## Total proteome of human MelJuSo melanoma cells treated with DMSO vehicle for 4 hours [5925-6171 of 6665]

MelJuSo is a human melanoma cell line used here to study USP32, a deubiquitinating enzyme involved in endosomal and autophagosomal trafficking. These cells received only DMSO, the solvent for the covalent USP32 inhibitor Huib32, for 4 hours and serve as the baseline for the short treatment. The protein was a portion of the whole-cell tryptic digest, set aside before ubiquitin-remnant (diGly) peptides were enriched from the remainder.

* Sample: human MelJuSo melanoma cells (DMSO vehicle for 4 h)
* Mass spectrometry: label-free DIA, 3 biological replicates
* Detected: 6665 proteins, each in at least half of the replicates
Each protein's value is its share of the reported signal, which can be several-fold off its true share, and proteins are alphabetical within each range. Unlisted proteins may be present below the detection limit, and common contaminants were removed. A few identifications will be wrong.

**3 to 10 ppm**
gene	description
ABCA1	Phospholipid-transporting ATPase ABCA1
ABCC2	ATP-binding cassette sub-family C member 2
ACSS1	Acetyl-coenzyme A synthetase 2-like, mitochondrial
ADAM23	Disintegrin and metalloproteinase domain-containing protein 23
ADGRG1	Adhesion G-protein coupled receptor G1
AGGF1	Angiogenic factor with G patch and FHA domains 1
AGO3/AGO4	Protein argonaute-3
AHDC1	Transcription factor Gibbin
ANKIB1	Ankyrin repeat and IBR domain-containing protein 1
ANKRD11	Ankyrin repeat domain-containing protein 11
AP5M1	AP-5 complex subunit mu-1
ARHGEF12	Rho guanine nucleotide exchange factor 12
ARID3A	AT-rich interactive domain-containing protein 3A
ARL14EP	ARL14 effector protein
ARL6	ADP-ribosylation factor-like protein 6
ARMCX2	Armadillo repeat-containing X-linked protein 2
BCL2L2	Bcl-2-like protein 2
BCR	Breakpoint cluster region protein
BLTP3B	Bridge-like lipid transfer protein family member 3B
BORCS6	BLOC-1-related complex subunit 6
BTBD1	BTB/POZ domain-containing protein 1
BTBD2	BTB/POZ domain-containing protein 2
BTD	Biotinidase
C18orf21	UPF0711 protein C18orf21
C1orf159	Uncharacterized protein C1orf159
C3	Complement C3
C7orf25	UPF0415 protein C7orf25
CASK	Peripheral plasma membrane protein CASK
CCDC88A	Girdin
CCDC9B	Coiled-coil domain-containing protein 9B
CDAN1	Codanin-1
CDC25C	M-phase inducer phosphatase 3
CENPP	Centromere protein P
CEP120	Centrosomal protein of 120 kDa
CEP20	Centrosomal protein 20
CEP76	Centrosomal protein of 76 kDa
CHCHD4	Mitochondrial intermembrane space import and assembly protein 40
CHD2	Chromodomain-helicase-DNA-binding protein 2
CHST6	Carbohydrate sulfotransferase 6
CLASRP	CLK4-associating serine/arginine rich protein
CLIP2	CAP-Gly domain-containing linker protein 2
CMTR2	Cap-specific mRNA (nucleoside-2'-O-)-methyltransferase 2
CNNM2	Metal transporter CNNM2
CNOT4	CCR4-NOT transcription complex subunit 4
COA1	Cytochrome c oxidase assembly factor 1 homolog
COMMD7	COMM domain-containing protein 7
COQ6	Ubiquinone biosynthesis monooxygenase COQ6, mitochondrial
COQ7	NADPH-dependent 3-demethoxyubiquinone 3-hydroxylase, mitochondrial
CPAP	Centrosomal P4.1-associated protein
CPNE7	Copine-7
CRTC3	CREB-regulated transcription coactivator 3
CTDSP1	Carboxy-terminal domain RNA polymerase II polypeptide A small phosphatase 1
CUX1	Protein CASP
CYP2U1	Cytochrome P450 2U1
DALRD3	DALR anticodon-binding domain-containing protein 3
DCAF6	DDB1- and CUL4-associated factor 6
DDX11	ATP-dependent DNA helicase DDX11
DGLUCY	D-glutamate cyclase, mitochondrial
DHRSX	Polyprenol dehydrogenase
DNAJC1	DnaJ homolog subfamily C member 1
DNMT3A	DNA (cytosine-5)-methyltransferase 3A
DOCK9	Dedicator of cytokinesis protein 9
DTNB	Dystrobrevin beta
DTWD1	tRNA-uridine aminocarboxypropyltransferase 1
DTX3	Probable E3 ubiquitin-protein ligase DTX3
EDEM2	ER degradation-enhancing alpha-mannosidase-like protein 2
EEF2KMT	Protein-lysine N-methyltransferase EEF2KMT
EFCAB14	EF-hand calcium-binding domain-containing protein 14
EIF4ENIF1	Eukaryotic translation initiation factor 4E transporter
EMC6	ER membrane protein complex subunit 6
ENOSF1	Mitochondrial enolase superfamily member 1
ENTR1	Endosome-associated-trafficking regulator 1
EPN3/EPN1	Epsin-3
EXO1	Exonuclease 1
FAM118B	Protein FAM118B
FAM76A	Protein FAM76A
FBRS	Probable fibrosin-1
FBXL3	F-box/LRR-repeat protein 3
FBXO21	F-box only protein 21
FBXW2	F-box/WD repeat-containing protein 2
FGFR1/FGFR4	Fibroblast growth factor receptor 1
FKBPL	FK506-binding protein-like
FOXJ3	Forkhead box protein J3
FPGS	Folylpolyglutamate synthase, mitochondrial
FPGT	Fucose-1-phosphate guanylyltransferase
GATA4	Transcription factor GATA-4
GBA2	Non-lysosomal glucosylceramidase
GJC1	Gap junction gamma-1 protein
GLCE	D-glucuronyl C5-epimerase
GLTP	Glycolipid transfer protein
GLUD2	Glutamate dehydrogenase 2, mitochondrial
GMIP	GEM-interacting protein
GNB5	Guanine nucleotide-binding protein subunit beta-5
GSTCD	Glutathione S-transferase C-terminal domain-containing protein
HACD2	Very-long-chain (3R)-3-hydroxyacyl-CoA dehydratase 2
HDAC7	Histone deacetylase 7
HEG1	Protein HEG homolog 1
HMOX1	Heme oxygenase 1
HOXB4	Homeobox protein Hox-B4
ICE1	Little elongation complex subunit 1
IFI30	Gamma-interferon-inducible lysosomal thiol reductase
IFIT3	Interferon-induced protein with tetratricopeptide repeats 3
IL13RA1	Interleukin-13 receptor subunit alpha-1
ISG20	Interferon-stimulated gene 20 kDa protein
ITPKB/ITPKC	Inositol-trisphosphate 3-kinase B
ITPR2	Inositol 1,4,5-trisphosphate-gated calcium channel ITPR2
KCNN3	Small conductance calcium-activated potassium channel protein 3
KIF18A	Kinesin-like protein KIF18A
KIF3B	Kinesin-like protein KIF3B
KMT2D	Histone-lysine N-methyltransferase 2D
LMBRD2	G-protein coupled receptor-associated protein LMBRD2
LPIN1	Phosphatidate phosphatase LPIN1
LRR1	Leucine-rich repeat protein 1
LRRC42	Leucine-rich repeat-containing protein 42
LSM10	U7 snRNA-associated Sm-like protein LSm10
LTO1	Protein LTO1 homolog
LZTR1	Leucine-zipper-like transcriptional regulator 1
MACO1	Macoilin
MAP6D1	MAP6 domain-containing protein 1
MBIP	MAP3K12-binding inhibitory protein 1
MBTPS2	Membrane-bound transcription factor site-2 protease
MCEE	Methylmalonyl-CoA epimerase, mitochondrial
MCRS1	Microspherule protein 1
MED28	Mediator of RNA polymerase II transcription subunit 28
MED9	Mediator of RNA polymerase II transcription subunit 9
MEGF9	Multiple epidermal growth factor-like domains protein 9
METTL21A	Protein N-lysine methyltransferase METTL21A
Mgu	Uroporphyrinogen-III synthase
MKNK1	MAP kinase-interacting serine/threonine-protein kinase 1
MND1	Meiotic nuclear division protein 1 homolog
MNT	Max-binding protein MNT
MREG	Melanoregulin
MRPS14	Small ribosomal subunit protein uS14m
MSL1	Male-specific lethal 1 homolog
MTCL1	Microtubule cross-linking factor 1
MTCL2	Microtubule cross-linking factor 2
MTHFSD	Methenyltetrahydrofolate synthase domain-containing protein
MTIF3	Translation initiation factor IF-3, mitochondrial
MTMR3	Phosphatidylinositol-3,5-bisphosphate 3-phosphatase MTMR3
MTUS1	Microtubule-associated tumor suppressor 1
MUL1	Mitochondrial ubiquitin ligase activator of NFKB 1
MYCBP2	E3 ubiquitin-protein ligase MYCBP2
MYSM1	Deubiquitinase MYSM1
NAAA	N-acylethanolamine-hydrolyzing acid amidase
NAV3/NAV2	Neuron navigator 3
NCKAP5L	Nck-associated protein 5-like
NCS1	Neuronal calcium sensor 1
NDUFA1	NADH dehydrogenase [ubiquinone] 1 alpha subcomplex subunit 1
NETO2	Neuropilin and tolloid-like protein 2
NLRP5	NACHT, LRR and PYD domains-containing protein 5
NOL12	Nucleolar protein 12
NR2F1	COUP transcription factor 1
NR3C1	Glucocorticoid receptor
NRDE2	Nuclear exosome regulator NRDE2
NUFIP1	FMR1-interacting protein NUFIP1
OCC1	Overexpressed in colon carcinoma 1 protein
OFD1	Centriole and centriolar satellite protein OFD1
PCDHA8	Protocadherin alpha-8
PCNX3	Pecanex-like protein 3
PCYOX1L	Prenylcysteine oxidase 1-like
PDLIM3	PDZ and LIM domain protein 3
PGAP6	Post-GPI attachment to proteins factor 6
PHF2/PHF8	Lysine-specific demethylase PHF2
PHLDB1	Pleckstrin homology-like domain family B member 1
PIK3CA	Phosphatidylinositol 4,5-bisphosphate 3-kinase catalytic subunit alpha isoform
PJA1	E3 ubiquitin-protein ligase Praja-1
POLI	DNA polymerase iota
POM121	Nuclear envelope pore membrane protein POM 121
PRELID3B	PRELI domain containing protein 3B
PROSER2	Proline and serine-rich protein 2
PRPF18	Pre-mRNA-splicing factor 18
PRUNE1	Exopolyphosphatase PRUNE1
PTPRK	Receptor-type tyrosine-protein phosphatase kappa
PTRH1	Peptidyl-tRNA hydrolase
PUS3	tRNA pseudouridine(38/39) synthase
PXK	PX domain-containing protein kinase-like protein
RABL2A/RABL2B	Rab-like protein 2A
RAPGEF1	Rap guanine nucleotide exchange factor 1
RIT1	GTP-binding protein Rit1
RNF13	E3 ubiquitin-protein ligase RNF13
RNF167	E3 ubiquitin-protein ligase RNF167
RNF216	E3 ubiquitin-protein ligase RNF216
RNF5	E3 ubiquitin-protein ligase RNF5
RNPC3	RNA-binding region-containing protein 3
SAT2	Thialysine N-epsilon-acetyltransferase
SELENOS	Selenoprotein S
SGO1	Shugoshin 1
SHARPIN	Sharpin
SLC19A2	Thiamine transporter 1
SLC38A2	Sodium-coupled neutral amino acid symporter 2
SLC6A6	Sodium- and chloride-dependent taurine transporter
SNX14	Sorting nexin-14
SNX21	Sorting nexin-21
SPG7	Mitochondrial inner membrane m-AAA protease component paraplegin
SQLE	Squalene monooxygenase
ST6GAL1	Beta-galactoside alpha-2,6-sialyltransferase 1
STK17B	Serine/threonine-protein kinase 17B
STOML1	Stomatin-like protein 1
STX4	Syntaxin-4
STYX	Serine/threonine/tyrosine-interacting protein
SYNC	Syncoilin
SYVN1	E3 ubiquitin-protein ligase synoviolin
TAPT1	Transmembrane anterior posterior transformation protein 1 homolog
TBC1D22A	TBC1 domain family member 22A
TBC1D7	TBC1 domain family member 7
TCEAL1	Transcription elongation factor A protein-like 1
TCF7L2/LEF1	Transcription factor 7-like 2
TDRP	Testis development-related protein
TECPR1	Tectonin beta-propeller repeat-containing protein 1
TEFM	Transcription elongation factor, mitochondrial
THTPA	Thiamine-triphosphatase
TMEM132A	Transmembrane protein 132A
TMEM268	Transmembrane protein 268
TRAPPC2/TRAPPC2B	Trafficking protein particle complex subunit 2
TRAPPC9	Trafficking protein particle complex subunit 9
TSC22D2/TSC22D1	TSC22 domain family protein 2
TTC14	Tetratricopeptide repeat protein 14
TTC39C	Tetratricopeptide repeat protein 39C
TUBE1	Tubulin epsilon chain
TUBGCP6	Gamma-tubulin complex component 6
TUFT1	Tuftelin
TXNDC16	Thioredoxin domain-containing protein 16
ULBP3	UL16-binding protein 3
UPRT	Uracil phosphoribosyltransferase homolog
VMA12	Vacuolar ATPase assembly protein VMA12
VPS13B	Intermembrane lipid transfer protein VPS13B
VRK3	Serine/threonine-protein kinase VRK3
WASHC2C	WASH complex subunit 2C
WDR62	WD repeat-containing protein 62
WEE1	Wee1-like protein kinase
WNK4	Serine/threonine-protein kinase WNK4
WRAP73	WD repeat-containing protein WRAP73
YAE1	Protein YAE1 homolog
YEATS4	YEATS domain-containing protein 4
YIF1B	Protein YIF1B
ZC2HC1A	Zinc finger C2HC domain-containing protein 1A
ZFAND5	AN1-type zinc finger protein 5
ZFAND6	AN1-type zinc finger protein 6
ZFHX3	Zinc finger homeobox protein 3
ZHX1	Zinc fingers and homeoboxes protein 1
ZNF143	Zinc finger protein 143
ZNF445	Zinc finger protein 445
ZNF507	Zinc finger protein 507
ZNF574	Zinc finger protein 574
ZNF830	Zinc finger protein 830
ZNRF2	E3 ubiquitin-protein ligase ZNRF2
ZZZ3	ZZ-type zinc finger-containing protein 3